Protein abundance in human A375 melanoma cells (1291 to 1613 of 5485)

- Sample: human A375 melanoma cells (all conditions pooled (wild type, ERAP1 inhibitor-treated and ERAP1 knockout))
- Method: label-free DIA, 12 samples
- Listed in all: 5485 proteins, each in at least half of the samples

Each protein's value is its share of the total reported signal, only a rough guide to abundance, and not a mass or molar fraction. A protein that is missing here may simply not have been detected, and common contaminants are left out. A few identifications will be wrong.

- PSMD9 (26S proteasome non-ATPase regulatory subunit 9) — 100 ppm
- PES1 (Pescadillo homolog) — 100 ppm
- ATP6V1C1 (V-type proton ATPase subunit C 1) — 100 ppm
- TSR1 (Pre-rRNA-processing protein TSR1 homolog) — 100 ppm
- AP1M1 (AP-1 complex subunit mu-1) — 100 ppm
- SRRM1 (Serine/arginine repetitive matrix protein 1) — 100 ppm
- STAT1 (Signal transducer and activator of transcription 1-alpha/beta) — 100 ppm
- PABPN1 (Polyadenylate-binding protein 2) — 100 ppm
- TTC1 (Tetratricopeptide repeat protein 1) — 100 ppm
- DIAPH1 (Protein diaphanous homolog 1) — 100 ppm
- NUP205 (Nuclear pore complex protein Nup205) — 100 ppm
- ARL6IP5 (PRA1 family protein 3) — 100 ppm
- MCM4 (DNA replication licensing factor MCM4) — 100 ppm
- P3H1 (Prolyl 3-hydroxylase 1) — 100 ppm
- PSMD8 (26S proteasome non-ATPase regulatory subunit 8) — 100 ppm
- FLII (Protein flightless-1 homolog) — 100 ppm
- HUWE1 (E3 ubiquitin-protein ligase HUWE1) — 100 ppm
- POLR2H (DNA-directed RNA polymerases I, II, and III subunit RPABC3) — 99 ppm
- NDUFA12 (NADH dehydrogenase [ubiquinone] 1 alpha subcomplex subunit 12) — 99 ppm
- PLD3 (5'-3' exonuclease PLD3) — 99 ppm
- CPSF7 (Cleavage and polyadenylation specificity factor subunit 7) — 99 ppm
- SELENOI (Ethanolaminephosphotransferase 1) — 99 ppm, found in 11 of 12
- PTPN1 (Tyrosine-protein phosphatase non-receptor type 1) — 99 ppm
- EIF5 (Eukaryotic translation initiation factor 5) — 99 ppm
- SPCS3 (Signal peptidase complex subunit 3) — 99 ppm
- JPT1 (Jupiter microtubule associated homolog 1) — 99 ppm
- SNRNP40 (U5 small nuclear ribonucleoprotein 40 kDa protein) — 99 ppm
- BLM (RecQ-like DNA helicase BLM) — 99 ppm, found in 11 of 12
- PDCD10 (Programmed cell death protein 10) — 99 ppm
- SUMO1 (Small ubiquitin-related modifier 1) — 98 ppm
- CLINT1 (Clathrin interactor 1) — 98 ppm
- PPA2 (Inorganic pyrophosphatase 2, mitochondrial) — 98 ppm
- FBXL20 (F-box/LRR-repeat protein 20) — 98 ppm
- TMEM14C (Transmembrane protein 14C) — 98 ppm
- PAGE2B/PAGE2 (Putative G antigen family E member 3) — 98 ppm
- CTBP2 (C-terminal-binding protein 2) — 98 ppm
- SMAP (Small acidic protein) — 98 ppm
- SNAP23 (Synaptosomal-associated protein 23) — 98 ppm
- SRRM2 (Serine/arginine repetitive matrix protein 2) — 98 ppm
- PUM3 (Pumilio homolog 3) — 98 ppm
- UBR4 (E3 ubiquitin-protein ligase UBR4) — 98 ppm
- SAFB (Scaffold attachment factor B1) — 98 ppm
- CCDC124 (Coiled-coil domain-containing protein 124) — 97 ppm
- MICOS10 (MICOS complex subunit MIC10) — 97 ppm
- ACO2 (Aconitate hydratase, mitochondrial) — 97 ppm
- MAP2K3 (Dual specificity mitogen-activated protein kinase kinase 3) — 96 ppm
- LUC7L3 (Luc7-like protein 3) — 96 ppm
- NMD3 (60S ribosomal export protein NMD3) — 96 ppm
- TMEM43 (Transmembrane protein 43) — 96 ppm
- ARID1A (AT-rich interactive domain-containing protein 1A) — 96 ppm
- DNPH1 (5-hydroxymethyl-dUMP N-hydrolase) — 96 ppm
- HPCAL1 (Hippocalcin-like protein 1) — 96 ppm
- RAD23A (UV excision repair protein RAD23 homolog A) — 95 ppm
- ADNP (Activity-dependent neuroprotector homeobox protein) — 95 ppm
- CISD1 (CDGSH iron-sulfur domain-containing protein 1) — 95 ppm
- BRCC3 (Lys-63-specific deubiquitinase BRCC36) — 95 ppm
- MLEC (Malectin) — 95 ppm
- SMARCC2 (SWI/SNF complex subunit SMARCC2) — 95 ppm
- GNE (Bifunctional UDP-N-acetylglucosamine 2-epimerase/N-acetylmannosamine kinase) — 95 ppm
- LIMA1 (LIM domain and actin-binding protein 1) — 95 ppm
- CEMIP2 (Cell surface hyaluronidase CEMIP2) — 95 ppm
- RRM1 (Ribonucleoside-diphosphate reductase large subunit) — 95 ppm
- SRI (Sorcin) — 95 ppm
- SMARCA5 (SWI/SNF-related matrix-associated actin-dependent regulator of chromatin subfamily A member 5) — 94 ppm
- MRTO4 (mRNA turnover protein 4 homolog) — 94 ppm
- CDC5L (Cell division cycle 5-like protein) — 94 ppm
- IPO4 (Importin-4) — 94 ppm
- NSF (Vesicle-fusing ATPase) — 94 ppm
- FXR1 (RNA-binding protein FXR1) — 94 ppm
- POFUT1 (GDP-fucose protein O-fucosyltransferase 1) — 94 ppm
- PPP1CA (Serine/threonine-protein phosphatase PP1-alpha catalytic subunit) — 93 ppm
- NAA10 (N-alpha-acetyltransferase 10) — 93 ppm
- PPP1CC (Serine/threonine-protein phosphatase PP1-gamma catalytic subunit) — 93 ppm
- CARM1 (Histone-arginine methyltransferase CARM1) — 93 ppm
- ME2 (NAD-dependent malic enzyme, mitochondrial) — 93 ppm
- SUMF2 (Inactive C-alpha-formylglycine-generating enzyme 2) — 93 ppm
- THOC6 (THO complex subunit 6) — 93 ppm
- COX20 (Cytochrome c oxidase assembly protein COX20, mitochondrial) — 93 ppm
- NDUFS1 (NADH-ubiquinone oxidoreductase 75 kDa subunit, mitochondrial) — 93 ppm
- STT3A (Dolichyl-diphosphooligosaccharide--protein glycosyltransferase subunit STT3A) — 92 ppm
- PDCD5 (Programmed cell death protein 5) — 92 ppm
- NDUFV1 (NADH dehydrogenase [ubiquinone] flavoprotein 1, mitochondrial) — 92 ppm
- NNT (NAD(P) transhydrogenase, mitochondrial) — 92 ppm
- NIFK (MKI67 FHA domain-interacting nucleolar phosphoprotein) — 92 ppm
- PRPSAP1 (Phosphoribosyl pyrophosphate synthase-associated protein 1) — 92 ppm
- SUCLG2 (Succinate--CoA ligase [GDP-forming] subunit beta, mitochondrial) — 92 ppm
- SERPINB1 (Leukocyte elastase inhibitor) — 92 ppm
- DNAJC7 (DnaJ homolog subfamily C member 7) — 92 ppm
- RBM4 (RNA-binding protein 4) — 92 ppm
- RRP9 (U3 small nucleolar RNA-interacting protein 2) — 92 ppm
- PPID (Peptidyl-prolyl cis-trans isomerase D) — 92 ppm
- TWF1 (Twinfilin-1) — 92 ppm
- DDX47 (Probable ATP-dependent RNA helicase DDX47) — 92 ppm
- FKBP8 (Peptidyl-prolyl cis-trans isomerase FKBP8) — 92 ppm
- MYO1C (Unconventional myosin-Ic) — 92 ppm
- SCARB2 (Lysosome membrane protein 2) — 92 ppm
- LLPH (Protein LLP homolog) — 92 ppm
- SMARCD1 (SWI/SNF-related matrix-associated actin-dependent regulator of chromatin subfamily D member 1) — 92 ppm
- PDE12 (2',5'-phosphodiesterase 12) — 91 ppm
- CTSA (Lysosomal protective protein) — 91 ppm
- COMT (Catechol O-methyltransferase) — 91 ppm
- MRI1 (Methylthioribose-1-phosphate isomerase) — 91 ppm
- OXCT1 (Succinyl-CoA:3-ketoacid coenzyme A transferase 1, mitochondrial) — 91 ppm
- SRSF11 (Serine/arginine-rich splicing factor 11) — 91 ppm
- WDR12 (Ribosome biogenesis protein WDR12) — 91 ppm
- SPCS2 (Signal peptidase complex subunit 2) — 91 ppm
- PQBP1 (Polyglutamine-binding protein 1) — 91 ppm
- DTD1 (D-aminoacyl-tRNA deacylase 1) — 91 ppm
- TFG (Protein TFG) — 91 ppm
- UTP20 (Small subunit processome component 20 homolog) — 91 ppm
- NOC3L (Nucleolar complex protein 3 homolog) — 91 ppm
- CSNK1A1 (Casein kinase I isoform alpha) — 91 ppm
- SMU1 (WD40 repeat-containing protein SMU1) — 91 ppm
- DECR1 (2,4-dienoyl-CoA reductase [(3E)-enoyl-CoA-producing], mitochondrial) — 91 ppm
- HAT1 (Histone acetyltransferase type B catalytic subunit) — 90 ppm
- ATAD3B (ATPase family AAA domain-containing protein 3B) — 90 ppm
- GNL2 (Nucleolar GTP-binding protein 2) — 90 ppm
- GTF3C3 (General transcription factor 3C polypeptide 3) — 90 ppm
- HSDL2 (Hydroxysteroid dehydrogenase-like protein 2) — 90 ppm
- NHP2 (H/ACA ribonucleoprotein complex subunit 2) — 90 ppm
- DCTD (Deoxycytidylate deaminase) — 90 ppm
- STOML3 (Stomatin-like protein 3) — 90 ppm, found in 9 of 12
- FIS1 (Mitochondrial fission 1 protein) — 90 ppm
- XPOT (Exportin-T) — 90 ppm
- NUDCD2 (NudC domain-containing protein 2) — 89 ppm
- RAVER1 (Ribonucleoprotein PTB-binding 1) — 89 ppm
- SUMO1P1 (Small ubiquitin-related modifier 5) — 89 ppm
- PDS5A (Sister chromatid cohesion protein PDS5 homolog A) — 89 ppm
- HSPBP1 (Hsp70-binding protein 1) — 89 ppm
- SYMPK (Symplekin) — 89 ppm
- WNK1 (Serine/threonine-protein kinase WNK1) — 89 ppm
- ANPEP (Aminopeptidase N) — 89 ppm
- FARSB (Phenylalanine--tRNA ligase beta subunit) — 89 ppm
- SMN1 (Survival motor neuron protein) — 89 ppm
- DIS3 (Exosome complex exonuclease RRP44) — 89 ppm
- MCM2 (DNA replication licensing factor MCM2) — 88 ppm
- GTF2F2 (General transcription factor IIF subunit 2) — 88 ppm
- ACAT2 (Acetyl-CoA acetyltransferase, cytosolic) — 88 ppm
- LSM4 (U6 snRNA-associated Sm-like protein LSm4) — 88 ppm
- REXO2 (Oligoribonuclease, mitochondrial) — 88 ppm
- IPO9 (Importin-9) — 88 ppm
- LBR (Delta(14)-sterol reductase LBR) — 88 ppm
- MBNL1 (Muscleblind-like protein 1) — 88 ppm
- UROD (Uroporphyrinogen decarboxylase) — 88 ppm
- PDLIM4 (PDZ and LIM domain protein 4) — 87 ppm
- PIR (Pirin) — 87 ppm
- TSPAN3 (Tetraspanin-3) — 87 ppm
- SON (Protein SON) — 87 ppm
- BYSL (Bystin) — 87 ppm
- PAPSS1 (Bifunctional 3'-phosphoadenosine 5'-phosphosulfate synthase 1) — 87 ppm
- GALK1 (Galactokinase) — 87 ppm
- GSK3B (Glycogen synthase kinase-3 beta) — 87 ppm
- HEXIM1 (Protein HEXIM1) — 87 ppm
- PPP2R2A (Serine/threonine-protein phosphatase 2A 55 kDa regulatory subunit B alpha isoform) — 87 ppm
- CCDC47 (PAT complex subunit CCDC47) — 87 ppm
- PHPT1 (14 kDa phosphohistidine phosphatase) — 87 ppm
- RAE1 (mRNA export factor RAE1) — 86 ppm
- ZNF324B (Zinc finger protein 324B) — 86 ppm
- METAP1 (Methionine aminopeptidase 1) — 86 ppm
- RTN3 (Reticulon-3) — 86 ppm
- NDUFA5 (NADH dehydrogenase [ubiquinone] 1 alpha subcomplex subunit 5) — 86 ppm
- COG7 (Conserved oligomeric Golgi complex subunit 7) — 86 ppm
- SERPINA3 (Alpha-1-antichymotrypsin) — 86 ppm
- SMARCA4 (SWI/SNF-related matrix-associated actin-dependent regulator of chromatin subfamily A member 4) — 86 ppm
- MTREX (Exosome RNA helicase MTR4) — 86 ppm
- TTLL12 (Tubulin--tyrosine ligase-like protein 12) — 85 ppm
- UAP1 (UDP-N-acetylhexosamine pyrophosphorylase) — 85 ppm
- NUP155 (Nuclear pore complex protein Nup155) — 85 ppm
- MRPS16 (Small ribosomal subunit protein bS16m) — 85 ppm
- ACIN1 (Apoptotic chromatin condensation inducer in the nucleus) — 85 ppm
- HCCS (Holocytochrome c-type synthase) — 85 ppm
- AFG3L2 (Mitochondrial inner membrane m-AAA protease component AFG3L2) — 85 ppm
- LRPAP1 (Alpha-2-macroglobulin receptor-associated protein) — 85 ppm
- COPZ1 (Coatomer subunit zeta-1) — 85 ppm
- MT1A (Metallothionein-1A) — 85 ppm
- NDRG1 (Protein NDRG1) — 85 ppm
- PMPCB (Mitochondrial-processing peptidase subunit beta) — 85 ppm
- DHX57 (Putative ATP-dependent RNA helicase DHX57) — 85 ppm
- SAP18 (Histone deacetylase complex subunit SAP18) — 85 ppm
- SART3 (Spliceosome associated factor 3, U4/U6 recycling protein) — 85 ppm
- HMGN4 (High mobility group nucleosome-binding domain-containing protein 4) — 84 ppm
- TMEM205 (Transmembrane protein 205) — 84 ppm
- CRYZ (Quinone oxidoreductase) — 84 ppm
- DDX24 (ATP-dependent RNA helicase DDX24) — 84 ppm
- TPP1 (Tripeptidyl-peptidase 1) — 84 ppm
- GBE1 (1,4-alpha-glucan-branching enzyme) — 84 ppm
- MAN2B1 (Lysosomal alpha-mannosidase) — 84 ppm
- PRRC2C (Protein PRRC2C) — 84 ppm
- CRIP2 (Cysteine-rich protein 2) — 84 ppm
- NOP14 (Nucleolar protein 14) — 84 ppm
- UFD1 (Ubiquitin recognition factor in ER-associated degradation protein 1) — 84 ppm
- IDH2 (Isocitrate dehydrogenase [NADP], mitochondrial) — 84 ppm
- PFKL (ATP-dependent 6-phosphofructokinase, liver type) — 84 ppm
- FIP1L1 (Pre-mRNA 3'-end-processing factor FIP1) — 84 ppm
- ADD3 (Gamma-adducin) — 84 ppm
- SUCLA2 (Succinate--CoA ligase [ADP-forming] subunit beta, mitochondrial) — 84 ppm
- ARL8A (ADP-ribosylation factor-like protein 8A) — 83 ppm
- SNW1 (SNW domain-containing protein 1) — 83 ppm
- UBE2V2 (Ubiquitin-conjugating enzyme E2 variant 2) — 83 ppm
- STT3B (Dolichyl-diphosphooligosaccharide--protein glycosyltransferase subunit STT3B) — 83 ppm
- EIF5B (Eukaryotic translation initiation factor 5B) — 83 ppm
- POLR2A (DNA-directed RNA polymerase II subunit RPB1) — 83 ppm
- YTHDF3 (YTH domain-containing family protein 3) — 83 ppm
- NSUN5 (28S rRNA (cytosine-C(5))-methyltransferase) — 83 ppm
- SRP68 (Signal recognition particle subunit SRP68) — 83 ppm
- HLA-B (HLA class I histocompatibility antigen, B alpha chain) — 83 ppm
- ATP1B1 (Sodium/potassium-transporting ATPase subunit beta-1) — 83 ppm
- PITPNB (Phosphatidylinositol transfer protein beta isoform) — 83 ppm
- LSG1 (Large subunit GTPase 1 homolog) — 83 ppm
- GLOD4 (Glyoxalase domain-containing protein 4) — 83 ppm
- C11orf98 (Uncharacterized protein C11orf98) — 83 ppm
- POP5 (Ribonuclease P/MRP protein subunit POP5) — 83 ppm, found in 8 of 12
- SURF6 (Surfeit locus protein 6) — 83 ppm
- MACROD1 (ADP-ribose glycohydrolase MACROD1) — 82 ppm
- PICALM (Phosphatidylinositol-binding clathrin assembly protein) — 82 ppm
- SNX27 (Sorting nexin-27) — 82 ppm
- CYFIP1 (Cytoplasmic FMR1-interacting protein 1) — 82 ppm
- NPLOC4 (Nuclear protein localization protein 4 homolog) — 82 ppm
- ARL3 (ADP-ribosylation factor-like protein 3) — 82 ppm
- ATP6V1E1 (V-type proton ATPase subunit E 1) — 82 ppm
- COPS5 (COP9 signalosome complex subunit 5) — 82 ppm
- CYFIP2 (Cytoplasmic FMR1-interacting protein 2) — 82 ppm, found in 10 of 12
- COL4A2 (Collagen alpha-2(IV) chain) — 82 ppm
- SH3GL1 (Endophilin-A2) — 81 ppm
- PEPD (Xaa-Pro dipeptidase) — 81 ppm
- COPS2 (COP9 signalosome complex subunit 2) — 81 ppm
- SHMT1 (Serine hydroxymethyltransferase, cytosolic) — 81 ppm
- PSMF1 (Proteasome inhibitor PI31 subunit) — 81 ppm
- TRMT6 (tRNA (adenine(58)-N(1))-methyltransferase non-catalytic subunit TRM6) — 81 ppm
- POLR2B (DNA-directed RNA polymerase II subunit RPB2) — 81 ppm
- CYB5B (Cytochrome b5 type B) — 81 ppm
- LSM7 (U6 snRNA-associated Sm-like protein LSm7) — 81 ppm
- ZNF326 (DBIRD complex subunit ZNF326) — 81 ppm
- MPDU1 (Mannose-P-dolichol utilization defect 1 protein) — 81 ppm
- SNX9 (Sorting nexin-9) — 81 ppm
- UBTF (Nucleolar transcription factor 1) — 81 ppm
- ATAD1 (Outer mitochondrial transmembrane helix translocase) — 81 ppm
- DNAJC13 (DnaJ homolog subfamily C member 13) — 81 ppm
- CPNE1 (Copine-1) — 80 ppm
- TMEM263 (Transmembrane protein 263) — 80 ppm
- MSH6 (DNA mismatch repair protein Msh6) — 80 ppm
- RFC2 (Replication factor C subunit 2) — 80 ppm
- PNN (Pinin) — 80 ppm
- GALE (UDP-glucose 4-epimerase) — 80 ppm
- CEBPZ (CCAAT/enhancer-binding protein zeta) — 80 ppm
- NPC2 (NPC intracellular cholesterol transporter 2) — 79 ppm
- CEP170 (Centrosomal protein of 170 kDa) — 79 ppm
- MSH2 (DNA mismatch repair protein Msh2) — 79 ppm
- PPFIBP1 (Liprin-beta-1) — 79 ppm
- SEC13 (Protein SEC13 homolog) — 79 ppm
- NOP16 (Nucleolar protein 16) — 79 ppm
- CRK (Adapter molecule crk) — 79 ppm
- SOX5 (Transcription factor SOX-5) — 79 ppm
- NDUFA10 (NADH dehydrogenase [ubiquinone] 1 alpha subcomplex subunit 10, mitochondrial) — 79 ppm
- MTPN (Myotrophin) — 79 ppm
- ATP6V1G1 (V-type proton ATPase subunit G 1) — 79 ppm
- SEC24C (Protein transport protein Sec24C) — 78 ppm
- PFKFB3 (6-phosphofructo-2-kinase/fructose-2,6-bisphosphatase 3) — 78 ppm
- STK24 (Serine/threonine-protein kinase 24) — 78 ppm
- ERLIN1 (Erlin-1) — 78 ppm
- SLC30A7 (Zinc transporter 7) — 78 ppm
- LGALS3BP (Galectin-3-binding protein) — 78 ppm
- DYNC1LI1 (Cytoplasmic dynein 1 light intermediate chain 1) — 78 ppm
- LACTB2 (Endoribonuclease LACTB2) — 78 ppm
- NDUFB11 (NADH dehydrogenase [ubiquinone] 1 beta subcomplex subunit 11, mitochondrial) — 78 ppm
- AP1G1 (AP-1 complex subunit gamma-1) — 78 ppm
- EEF1E1 (Eukaryotic translation elongation factor 1 epsilon-1) — 78 ppm
- NIT1 (Deaminated glutathione amidase) — 78 ppm
- DCTN2 (Dynactin subunit 2) — 78 ppm
- MIX23 (Protein MIX23) — 78 ppm
- TFB2M (Dimethyladenosine transferase 2, mitochondrial) — 78 ppm
- ROCK2 (Rho-associated protein kinase 2) — 77 ppm
- TPD52 (Tumor protein D52) — 77 ppm
- GRB2 (Growth factor receptor-bound protein 2) — 77 ppm
- DIABLO (Diablo IAP-binding mitochondrial protein) — 77 ppm
- GOLT1B (Vesicle transport protein GOT1B) — 77 ppm
- DPP3 (Dipeptidyl peptidase 3) — 77 ppm
- TMEM230 (Transmembrane protein 230) — 77 ppm
- IRS2 (Insulin receptor substrate 2) — 77 ppm
- PANK2 (Pantothenate kinase 2, mitochondrial) — 77 ppm
- NEDD8 (Ubiquitin-like protein NEDD8) — 77 ppm
- EXOSC6 (Exosome complex component MTR3) — 77 ppm
- POLR2C (DNA-directed RNA polymerase II subunit RPB3) — 77 ppm
- MPI (Mannose-6-phosphate isomerase) — 77 ppm
- ATP13A1 (Endoplasmic reticulum transmembrane helix translocase) — 77 ppm
- EXOSC7 (Exosome complex component RRP42) — 77 ppm
- NCLN (BOS complex subunit NCLN) — 77 ppm
- DRG1 (Developmentally-regulated GTP-binding protein 1) — 77 ppm
- MAP1S (Microtubule-associated protein 1S) — 77 ppm
- BLVRB (Flavin reductase (NADPH)) — 77 ppm
- EHD4 (EH domain-containing protein 4) — 76 ppm
- CCAR1 (Cell division cycle and apoptosis regulator protein 1) — 76 ppm
- COASY (Bifunctional coenzyme A synthase) — 76 ppm
- COPS8 (COP9 signalosome complex subunit 8) — 76 ppm
- AASDHPPT (L-aminoadipate-semialdehyde dehydrogenase-phosphopantetheinyl transferase) — 76 ppm
- TOP2B (DNA topoisomerase 2-beta) — 76 ppm
- PRNP (Major prion protein) — 76 ppm
- KYNU (Kynureninase) — 76 ppm
- COPS3 (COP9 signalosome complex subunit 3) — 76 ppm
- CD109 (CD109 antigen) — 76 ppm
- ACBD3 (Golgi resident protein GCP60) — 76 ppm
- HACD3 (Very-long-chain (3R)-3-hydroxyacyl-CoA dehydratase 3) — 76 ppm
- PDCD6 (Programmed cell death protein 6) — 76 ppm
- UBE4B (Ubiquitin conjugation factor E4 B) — 76 ppm
- CHLSN (Protein cholesin) — 76 ppm
- NUP98 (Nuclear pore complex protein Nup98-Nup96) — 75 ppm
- CAMK2D (Calcium/calmodulin-dependent protein kinase type II subunit delta) — 75 ppm
- OGA (Protein O-GlcNAcase) — 75 ppm
- STUB1 (E3 ubiquitin-protein ligase CHIP) — 75 ppm
- WBP2 (WW domain-binding protein 2) — 75 ppm
- AP2B1 (AP-2 complex subunit beta) — 75 ppm
- SLC1A5 (Neutral amino acid transporter B(0)) — 75 ppm
- SLC31A1 (High affinity copper uptake protein 1) — 75 ppm, found in 11 of 12
- MAGT1 (Dolichyl-diphosphooligosaccharide--protein glycosyltransferase subunit MAGT1) — 75 ppm
- SRP54 (Signal recognition particle subunit SRP54) — 75 ppm
- EHD1 (EH domain-containing protein 1) — 74 ppm
- C8orf33 (UPF0488 protein C8orf33) — 74 ppm
- MSTO1 (Protein misato homolog 1) — 74 ppm
- PRCC (Proline-rich protein PRCC) — 74 ppm
- SDHB (Succinate dehydrogenase [ubiquinone] iron-sulfur subunit, mitochondrial) — 74 ppm
- COA6 (Cytochrome c oxidase assembly factor 6 homolog) — 74 ppm
- GTF2F1 (General transcription factor IIF subunit 1) — 74 ppm
- PNPO (Pyridoxine-5'-phosphate oxidase) — 74 ppm